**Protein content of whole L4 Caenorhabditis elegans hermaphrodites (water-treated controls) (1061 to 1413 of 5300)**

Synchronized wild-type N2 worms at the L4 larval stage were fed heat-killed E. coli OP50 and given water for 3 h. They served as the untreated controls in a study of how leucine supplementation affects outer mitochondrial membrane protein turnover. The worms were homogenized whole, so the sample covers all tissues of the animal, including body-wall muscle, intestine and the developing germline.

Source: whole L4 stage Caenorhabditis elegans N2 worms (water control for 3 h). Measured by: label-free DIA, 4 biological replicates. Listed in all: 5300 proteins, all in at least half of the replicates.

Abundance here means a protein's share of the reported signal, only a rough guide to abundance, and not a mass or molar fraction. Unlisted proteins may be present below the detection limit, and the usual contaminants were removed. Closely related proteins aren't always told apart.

gene_or_accession,name,amount (ppm),detected_in
Y54E10A.10,Ribosome production factor 2 homolog,120,4/4
heh-1,Putative protein heh-1,120,4/4
Y57G11A.1e,LIM zinc-binding domain-containing protein,120,4/4
ZK1320.9,AcetylCoA_hyd_C domain-containing protein,120,4/4
C18B2.3,,120,4/4
pgam-5,"Serine/threonine-protein phosphatase Pgam5, mitochondrial",120,4/4
F23B2.6,FoP_duplication domain-containing protein,120,4/4
W07E11.1a,Glutamine amidotransferase type-2 domain-containing protein,120,4/4
mmcm-1,"Probable methylmalonyl-CoA mutase, mitochondrial",120,4/4
C29F7.2a,CHK domain-containing protein,120,4/4
C55B6.2,,120,4/4
eef-1B.2,Probable elongation factor 1-beta/1-delta 2,120,4/4
Y54G11A.2,NFACT-R_1 domain-containing protein,120,4/4
cpr-4,Cathepsin B-like cysteine proteinase 4,120,4/4
Y73F8A.6,,120,4/4
W04G3.8,,120,4/4
T24F1.1,,120,4/4
H34I24.2,,120,4/4
R10E4.2a,,120,4/4
eif-3.K,Eukaryotic translation initiation factor 3 subunit K,120,4/4
Y53F4B.33,,120,4/4
T24H10.1,Putative transcription elongation factor S-II,120,4/4
adsl-1,Adenylosuccinate lyase,120,4/4
F53F10.4a,,120,4/4
lpd-7,Pescadillo homolog,120,4/4
K02F2.3,CPSF_A domain-containing protein,120,4/4
ZC8.4a,,120,4/4
T03F6.1,,120,4/4
acn-1,Inactive angiotensin-converting enzyme-related protein,120,4/4
mrps-14,Small ribosomal subunit protein uS14m,120,4/4
haly-1,Histidine ammonia-lyase,120,4/4
C30F12.7,Isocitrate dehydrogenase,120,4/4
cdc-42,Cell division control protein 42 homolog,120,4/4
Y57G7A.10,TPR_REGION domain-containing protein,120,4/4
Y59A8B.7,,120,4/4
C48B6.2,U3 small nucleolar ribonucleoprotein protein imp3,120,4/4
F59A2.1a,,120,4/4
F20G2.2,,120,4/4
unc-95,LIM domain-containing protein unc-95,120,4/4
Y71H2B.10,AP complex subunit beta,120,4/4
npp-25,Transmembrane protein 33 homolog,120,4/4
K01C8.1,ACT domain-containing protein,120,4/4
Y71G12B.6a,NAD(P)-bd_dom domain-containing protein,120,4/4
Y50D7A.9,,120,4/4
F48C1.6,,120,4/4
hpo-8,Very-long-chain (3R)-3-hydroxyacyl-CoA dehydratase hpo-8,120,4/4
mrps-18C,Large ribosomal subunit protein uL3m,110,4/4
F53F1.2,Aldo_ket_red domain-containing protein,110,4/4
ctsa-3.1,Serine carboxypeptidase ctsa-3.1,110,4/4
Y71G12B.8,,110,4/4
pfd-5,Probable prefoldin subunit 5,110,4/4
W05H9.1a,,110,4/4
tppp-1,Tubulin polymerization-promoting protein homolog,110,4/4
emr-1,Emerin homolog 1,110,4/4
ZC412.3b,,110,4/4
tth-1,Thymosin beta,110,4/4
bag-1,BAG family molecular chaperone regulator 1,110,4/4
epi-1,Laminin-like protein epi-1,110,4/4
F42C5.9,PH domain-containing protein,110,4/4
paic-1,Probable multifunctional protein ADE2,110,4/4
klp-12,Kinesin-like protein klp-12,110,4/4
F38E9.5,,110,4/4
cdk-11.1,Cyclin-dependent kinase 11.1,110,4/4
ruvb-2,RuvB-like 2,110,4/4
ZK484.2a,ABC transmembrane type-1 domain-containing protein,110,4/4
C18A3.3,Probable rRNA-processing protein EBP2 homolog,110,4/4
spt-16,FACT complex subunit spt-16,110,4/4
Y105E8B.5,Hypoxanthine phosphoribosyltransferase,110,4/4
M88.1,UDP-glucuronosyltransferase,110,4/4
asp-4,Aspartic protease 4,110,4/4
lrp-1,Low-density lipoprotein receptor-related protein,110,4/4
B0261.4a,,110,4/4
F28B4.3,,110,4/4
F56A8.3a,,110,4/4
F49D11.8,Calponin-homology (CH) domain-containing protein,110,4/4
hgo-1,"Homogentisate 1,2-dioxygenase",110,4/4
C36A4.4,Probable UDP-N-acetylglucosamine pyrophosphorylase,110,4/4
ZK328.2,Tr-type G domain-containing protein,110,4/4
F44E2.8,Uncharacterized protein F44E2.8,110,4/4
pno-1,RNA-binding protein pno-1,110,4/4
C46G7.2,,110,4/4
F20D1.3,,110,4/4
ndus-8,"Probable NADH dehydrogenase [ubiquinone] iron-sulfur protein 8, mitochondrial",110,4/4
W04G3.3,,110,4/4
Y66H1A.2a,Dolichol-phosphate mannosyltransferase subunit 1,110,4/4
alx-1,Apoptosis-linked gene 2-interacting protein X 1,110,4/4
B0205.6,Aminotran_5 domain-containing protein,110,4/4
Y55F3AR.2,Thioredoxin domain-containing protein,110,4/4
C10H11.6a,UDP-glucuronosyltransferase,110,4/4
Y71H2AM.13,COesterase domain-containing protein,110,4/4
lys-1,Lysozyme-like protein 1,110,4/4
B0361.10,,110,4/4
R07G3.3a,,110,4/4
Y54F10BM.2,Tr-type G domain-containing protein,110,4/4
C17H12.1a,WD_REPEATS_REGION domain-containing protein,110,4/4
npp-20,Protein SEC13 homolog,110,4/4
H34C03.2b,Ubiquitin carboxyl-terminal hydrolase,110,4/4
arx-6,Probable actin-related protein 2/3 complex subunit 4,110,4/4
K02F3.2,Probable calcium-binding mitochondrial carrier K02F3.2,110,4/4
F58G1.4,,110,4/4
dhs-3,Protein dhs-3,110,4/4
F53F4.11,,110,4/4
F59A3.1,,110,4/4
Y56A3A.19,Acyl carrier protein,110,4/4
dlg-1,Disks large homolog 1,110,4/4
cgh-1,ATP-dependent RNA helicase cgh-1,110,4/4
pcbd-1,Putative pterin-4-alpha-carbinolamine dehydratase,110,4/4
Y8G1A.2,Innexin,110,4/4
H17B01.4a,EMC1_C domain-containing protein,110,4/4
C29E4.12,Protein FMC1 homolog,110,4/4
dhc-1,"Dynein heavy chain, cytoplasmic",110,4/4
Y63D3A.6b,J domain-containing protein,110,4/4
ogdh-2,Probable 2-oxoadipate dehydrogenase complex component E1 homolog,110,4/4
Y39B6A.33,Ribosome biogenesis protein NOP53,110,4/4
ZK1055.7,,110,4/4
mrps-25,Small ribosomal subunit protein mS25,110,4/4
Y54G2A.2a,GB1\/RHD3-type G domain-containing protein,110,4/4
app-1,Xaa-Pro aminopeptidase app-1,110,4/4
F57C2.5a,Str_synth domain-containing protein,110,4/4
pycr-4,Putative pyrroline-5-carboxylate reductase 4,110,4/4
JC8.8,,110,4/4
Y38F2AR.12a,Hydantoinase_B domain-containing protein,110,4/4
ZK809.4a,,110,4/4
F26H9.6,,110,4/4
dpy-23,AP-2 complex subunit mu,110,4/4
T19C3.2,Uncharacterized protein T19C3.2,110,4/4
cnx-1,Calnexin,110,4/4
ttr-15,Transthyretin-like protein 15,110,4/4
vha-1,V-type proton ATPase 16 kDa proteolipid subunit c 1,110,4/4
ZK673.2,Probable adenylate kinase isoenzyme ZK673.2,110,4/4
rsp-4,"Probable splicing factor, arginine/serine-rich 4",110,4/4
puf-12,Pumilio domain-containing protein 12,110,4/4
Y53G8AR.9,,110,4/4
Y105E8A.4,,110,4/4
F57B10.5,GOLD domain-containing protein,110,4/4
W06A7.2a,,110,4/4
cap-2,F-actin-capping protein subunit beta,110,4/4
W03F9.1,Zinc finger protein ZPR1 homolog,110,4/4
gsk-3,Glycogen synthase kinase-3,110,4/4
ned-8,Ubiquitin-like protein NEDD8,100,4/4
lonp-1,"Lon protease homolog, mitochondrial",100,4/4
mppa-1,Mitochondrial-processing peptidase subunit alpha,100,4/4
B0238.11,,100,4/4
Y42H9AR.1,GRASP55_65 domain-containing protein,100,4/4
Y48E1B.10,,100,4/4
F38B2.4,Adenylate kinase isoenzyme 1,100,4/4
D2063.3a,,100,4/4
tin-44,Probable mitochondrial import inner membrane translocase subunit tin-44,100,4/4
T07D4.4a,ATP-dependent helicase (DEAD box),100,4/4
C26B9.3,,100,4/4
cbs-1,Cystathionine beta-synthase cbs-1,100,4/4
W09D10.3,,100,4/4
let-711,CCR4-NOT transcription complex subunit let-711,100,4/4
asp-3,Aspartic protease 3,100,4/4
Y71H2AM.8,SET domain-containing protein,100,4/4
ZK1025.3,Methyltransf_21 domain-containing protein,100,4/4
C44E4.3,Aspartate aminotransferase,100,4/4
ubql-1,Ubiquilin,100,4/4
math-33,Ubiquitin carboxyl-terminal hydrolase 7,100,4/4
nxf-1,Nuclear RNA export factor 1,100,4/4
gst-42,Probable maleylacetoacetate isomerase,100,4/4
Y76B12C.3a,Sep15_SelM domain-containing protein,100,4/4
T08G11.1a,,100,4/4
snrp-200,U5 small nuclear ribonucleoprotein 200 kDa helicase,100,4/4
mmaa-1,"Methylmalonic aciduria type A homolog, mitochondrial",100,4/4
R08E5.3,Methyltranfer_dom domain-containing protein,100,4/4
ZK512.2,Probable ATP-dependent RNA helicase DDX55 homolog,100,4/4
Y75B8A.24,,100,4/4
R11H6.5,,100,4/4
snr-1,Small nuclear ribonucleoprotein Sm D3,100,4/4
K10C2.3,Peptidase A1 domain-containing protein,100,4/4
C56G2.1d,Tudor domain-containing protein,100,4/4
faah-1,Fatty acid amide hydrolase 1,100,4/4
C02B10.1,,100,4/4
ZK742.1a,Importin N-terminal domain-containing protein,100,4/4
gst-6,Probable glutathione S-transferase 6,99,4/4
W04D2.5,,99,4/4
F08F3.3,Ammonium_transp domain-containing protein,99,4/4
T10B5.3a,Utp12 domain-containing protein,99,4/4
C31E10.7,Cytochrome b5 heme-binding domain-containing protein,99,4/4
cest-33,Esterase cest-33,99,4/4
wdr-12,Ribosome biogenesis protein WDR12 homolog,99,4/4
W02D3.2,"Dihydroorotate dehydrogenase (quinone), mitochondrial",99,4/4
R05F9.12,P-type domain-containing protein,99,4/4
lem-2,LEM protein 2,99,4/4
R11E3.8a,Peptidase_S9 domain-containing protein,99,4/4
rsp-5,"Probable splicing factor, arginine/serine-rich 5",98,4/4
ifa-4,Intermediate filament protein ifa-4,98,4/4
R02D3.5,,98,4/4
gyf-1,GYF domain-containing protein gyf-1,98,4/4
VF13D12L.3,,98,4/4
C54G4.8,Cytochrome c domain-containing protein,97,4/4
R07E3.1a,,97,4/4
F54F3.1a,,97,4/4
Y37D8A.2,Putative phospholipase B-like 1,97,4/4
dhs-21,L-xylulose reductase,97,4/4
F28H7.3,Lipase_3 domain-containing protein,97,4/4
F29G9.3,AP complex subunit sigma,97,4/4
slc-25a10,Mitochondrial dicarboxylate carrier,97,4/4
T09B4.5,,97,4/4
F49D11.10,,97,4/4
Y54E5A.5,,96,4/4
T28B4.3,,96,4/4
nlp-36,Neuropeptide-like peptide 36,96,4/4
F20D12.1a,Piwi domain-containing protein,96,4/4
cpr-6,Cathepsin B-like cysteine proteinase 6,96,4/4
ufl-1,E3 UFM1-protein ligase 1 homolog,96,4/4
hsp-16.48,Heat shock protein Hsp-16.48/Hsp-16.49,96,4/4
H25P06.1,Phosphotransferase,96,4/4
Y71H2AM.9,,95,4/4
hmg-1.2,High mobility group protein 1.2,95,4/4
manf-1,Mesencephalic astrocyte-derived neurotrophic factor homolog,95,4/4
arx-1,Actin-related protein 3,95,4/4
W04C9.4,,95,4/4
hsp-16.1,Heat shock protein Hsp-16.1/Hsp-16.11,95,4/4
unc-32,V-type proton ATPase 116 kDa subunit a 1,95,4/4
riok-1,Serine/threonine-protein kinase RIO1,95,4/4
inx-16,Innexin-16,95,4/4
Y54F10AL.1a,GDT1 family protein,95,4/4
F49E8.4,Cytidine deaminase,94,4/4
R31.2a,ANK_REP_REGION domain-containing protein,94,4/4
F53B3.6,,94,4/4
toe-1,HEAT repeat-containing protein 1 homolog,94,4/4
F37F2.2,Probable signal recognition particle 19 kDa protein,94,4/4
ctsa-1.2,Serine carboxypeptidase ctsa-1.2,94,4/4
F56B3.11a,,94,4/4
Y56A3A.7b,,94,4/4
F23B12.6,Protein farnesyltransferase subunit beta,94,4/4
Y60A3A.10,,93,4/4
F20D6.11,Rieske domain-containing protein,93,4/4
Y48B6A.1,Ribosome biogenesis protein BOP1 homolog,93,4/4
Y61A9LA.10,Bms1-type G domain-containing protein,93,4/4
C01B10.3,,93,4/4
M88.5a,,93,4/4
inx-5,Innexin-5,93,4/4
H32C10.2a,,93,4/4
F39H2.3,GCV_T domain-containing protein,93,4/4
unc-78,Actin-interacting protein 1,93,4/4
C24D10.6,CHCH domain-containing protein,93,4/4
F15G9.4a,EGF-like domain-containing protein,93,4/4
prp-8,Pre-mRNA-splicing factor 8 homolog,93,4/4
ced-10,Ras-related protein ced-10,92,4/4
K02F3.11,RRM domain-containing protein,92,4/4
F09B12.1b,,92,4/4
Y59A8B.22a,PX domain-containing protein,92,4/4
ZC101.2d,Basement membrane proteoglycan,92,4/4
mrps-7,Small ribosomal subunit protein uS7m,92,4/4
C06B3.3,Cytochrome P450 family,92,4/4
mog-2,Probable U2 small nuclear ribonucleoprotein A',92,4/4
C16A3.5,,92,4/4
K10C8.3c,,92,4/4
mtx-2,Metaxin-2 homolog,92,4/4
ama-1,DNA-directed RNA polymerase II subunit RPB1,92,4/4
lap-1,Leucine aminopeptidase 1,92,4/4
laat-1,Lysosomal amino acid transporter 1,91,4/4
rnr-1,Ribonucleoside-diphosphate reductase large subunit,91,4/4
rsks-1,Ribosomal protein S6 kinase beta,91,4/4
dig-1,Mesocentin,91,4/4
R05C11.3,Calcium-transporting ATPase,91,4/4
srrt-1,Serrate RNA effector molecule homolog,91,4/4
C14H10.3a,,91,4/4
F10A3.17,FTH domain-containing protein,91,4/4
ZK1073.1,Uncharacterized protein ZK1073.1,91,4/4
C43E11.4,Tr-type G domain-containing protein,91,4/4
cah-5,Putative carbonic anhydrase 5,91,4/4
F46F11.2,CSD_1 domain-containing protein,91,4/4
C34B2.8,,91,4/4
T19D12.4a,VWFA domain-containing protein,90,4/4
gldi-11,SURF6 homolog gldi-11,90,4/4
Y59A8B.10a,KH domain-containing protein,90,4/4
C16A3.3,,90,4/4
H13N06.4a,Cytochrome b5 heme-binding domain-containing protein,90,4/4
R148.3a,,90,4/4
C34E10.11,,90,4/4
C24H10.5,,90,4/4
F21C10.9,N-acetyltransferase domain-containing protein,90,4/4
cth-2,Putative cystathionine gamma-lyase 2,90,4/4
ZK1128.8a,Vacuolar protein sorting-associated protein 29,89,4/4
Y54E10A.6,B3_4 domain-containing protein,89,4/4
mars-1,"Methionine--tRNA ligase, cytoplasmic",89,4/4
K08E3.4,,89,4/4
uba-5,Ubiquitin-like modifier-activating enzyme 5,89,4/4
T08A11.2,SF3b1 domain-containing protein,89,4/4
Y113G7B.23a,SANT domain-containing protein,89,4/4
C44B7.9,,89,4/4
ztf-7,Zinc finger protein ztf-7,89,4/4
pro-3,Protein SDA1 homolog,89,4/4
C44B7.7,,89,4/4
dnj-20,DnaJ homolog dnj-20,89,4/4
dnc-2,Probable dynactin subunit 2,89,4/4
rpoa-2,DNA-directed RNA polymerase I subunit RPA2 homolog,88,4/4
C25H3.9,,88,4/4
F56A11.5a,MOSC domain-containing protein,88,4/4
nola-3,Putative H/ACA ribonucleoprotein complex subunit 3,88,4/4
ZK795.3,Brix domain-containing protein ZK795.3,88,4/4
B0228.7,S-methyl-5'-thioadenosine phosphorylase,88,4/4
C27H5.3a,,88,4/4
D1007.14,,88,4/4
nsf-1,Vesicle-fusing ATPase,88,4/4
set-18,Histone-lysine N-methyltransferase set-18,88,4/4
R102.4,Uncharacterized protein R102.4,88,4/4
decr-1.1,Uncharacterized oxidoreductase F53C11.3,88,4/4
ZK1127.9a,WW domain-containing protein,88,4/4
C06A6.4a,M20_dimer domain-containing protein,87,4/4
ZK1290.8,,87,4/4
nrf-5,Nose resistant to fluoxetine protein 5,87,4/4
Y62E10A.10,ER membrane protein complex subunit 3,87,4/4
tiar-1,Cytotoxic granule-associated RNA binding protein tiar-1,87,4/4
Y57A10A.18c,MATH domain-containing protein,87,4/4
pat-2,Integrin alpha pat-2,87,4/4
C18E9.2a,,87,4/4
F28B3.8,Importin N-terminal domain-containing protein,87,4/4
F20D6.4a,SERPIN domain-containing protein,87,4/4
mac-1,Protein mac-1,87,4/4
Y105E8A.2,,87,4/4
hda-1,Histone deacetylase 1,87,4/4
C24F3.6,Col_cuticle_N domain-containing protein,87,3/4
tns-1,Tensin homolog,86,4/4
F22F7.5a,Choline kinase B4,86,4/4
K08B12.1,Lipase_3 domain-containing protein,86,4/4
BE0003N10.1,S1 motif domain-containing protein,86,4/4
bre-1,"GDP-mannose 4,6 dehydratase 1",86,4/4
Y57G11C.3,Putative 6-phosphogluconolactonase,86,4/4
cmd-1,Calmodulin,86,4/4
F58F6.1,Col_cuticle_N domain-containing protein,86,4/4
F58G11.1a,,86,4/4
nas-37,Zinc metalloproteinase nas-37,86,4/4
Y82E9BR.14,GLTP domain-containing protein,86,4/4
sbds-1,Ribosome maturation protein SBDS,86,4/4
C04C11.2,Arrestin_C domain-containing protein,85,4/4
C18D11.4a,RRM domain-containing protein,85,4/4
ZK593.1a,Pyruvate kinase,85,4/4
ajm-1,Apical junction molecule ajm-1,85,4/4
Y41D4B.19b,,85,4/4
F32D8.12a,FAD-binding PCMH-type domain-containing protein,85,4/4
R03A10.4b,Aminotran_1_2 domain-containing protein,85,4/4
C36B7.6,,85,4/4
F28C6.8b,,85,4/4
Y92H12BR.8,Ribosomal_L18e\/L15P domain-containing protein,85,4/4
qua-1,Protein qua-1,85,4/4
inx-12,Innexin-12,85,4/4
T23B12.3,,85,4/4
scpl-4,Mitochondrial import inner membrane translocase subunit TIM50,84,4/4
pcyt-1,Putative choline-phosphate cytidylyltransferase,84,4/4
pgp-1,Multidrug resistance protein pgp-1,84,4/4
R53.5,,84,4/4
JC8.2,WD_REPEATS_REGION domain-containing protein,84,4/4
arx-4,Probable actin-related protein 2/3 complex subunit 2,84,4/4
F40F8.1,UMP-CMP kinase 2,84,4/4
K01C8.6,,84,4/4
ugt-58,Putative UDP-glucuronosyltransferase ugt-58,84,4/4
W09H1.5,"Enoyl-[acyl-carrier-protein] reductase, mitochondrial",84,4/4
cdc-37,Probable Hsp90 co-chaperone cdc37,84,4/4